**At1g04430 – Probable methyltransferase PMT8, Arabidopsis thaliana**

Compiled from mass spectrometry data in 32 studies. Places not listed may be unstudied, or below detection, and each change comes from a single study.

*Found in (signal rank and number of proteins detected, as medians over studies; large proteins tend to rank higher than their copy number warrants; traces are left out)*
- leaf epidermis [#700 of 3700 (1 study)]
- rosette [#980 of 2700 (2 studies, 970 to 980)]
- leaf epidermis (Arabidopsis thaliana with Fusarium graminearum) [#1200 of 3600 (1 study)]
- shoot [#1700 of 5200 (4 studies, 1600 to 2600)]
- leaf [#1600 of 3200 (4 studies, 1300 to 1700)]
- seedling [#2000 of 4300 (9 studies, middle half 1800 to 2300)]
- root [#2500 of 6600 (5 studies, 1100 to 3200)]
- whole plant [#2300 of 4600 (4 studies, 1600 to 2900)]
- cell suspension culture [#2400 of 4800 (1 study)]
- mature pollen [#2500 of 3700 (1 study)]

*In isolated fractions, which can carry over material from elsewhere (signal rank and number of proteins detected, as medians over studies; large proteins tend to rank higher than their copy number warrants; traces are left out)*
- root, plasma membrane [#250 of 4800 (1 study)]
- chloroplasts [#880 of 3700 (1 study)]
- seed, monosomes [#1700 of 6300 (1 study)]

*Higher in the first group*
- phosphate vs phosphate-starved, in Arabidopsis thaliana suspension cell cultures: 1.6x (n=4)
- imbibed (48 h) vs freshly harvested seeds, polysomal fraction, in seeds of Arabidopsis thaliana accession Col-0: 19x (n=3)
- 150 mM NaCl for 2 days vs untreated, in Col-0, in seedlings of Arabidopsis thaliana Col-0: 1.9x (n=3)

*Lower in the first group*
- Cvi-0 vs Col-0, imbibed seeds, monosomal fraction, in seeds of Arabidopsis thaliana accession Cvi-0 vs seeds of Arabidopsis thaliana accession Col-0: 3.5x (n=3)
- 24 h white light vs 0 h (etiolated), in whole seedlings of Arabidopsis thaliana Col-0 grown 3 days in the dark: 1.5x (n=3)
- 48 h white light vs 0 h (etiolated), in whole seedlings of Arabidopsis thaliana Col-0 grown 3 days in the dark: 1.7x (n=3)
- 72 h white light vs 0 h (etiolated), in whole seedlings of Arabidopsis thaliana Col-0 grown 3 days in the dark: 1.6x (n=3)
- 96 h white light vs 0 h (etiolated), in whole seedlings of Arabidopsis thaliana Col-0 grown 3 days in the dark: 1.6x (n=3)
- var1-1 mutant vs wild type, under cold stress at 12 °C, in whole Arabidopsis thaliana plants: 1.6x (n=3)
- carbon starvation vs control with carbon, in atg5 knockout, in Arabidopsis thaliana plants: 1.7x (n=4)

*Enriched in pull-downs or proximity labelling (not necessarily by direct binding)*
- NRPD1-3xFLAG pull-down vs nrpd1-3 mutant without tag, in anti-FLAG pull-downs from flowers of Arabidopsis thaliana: 2.8x (n=3)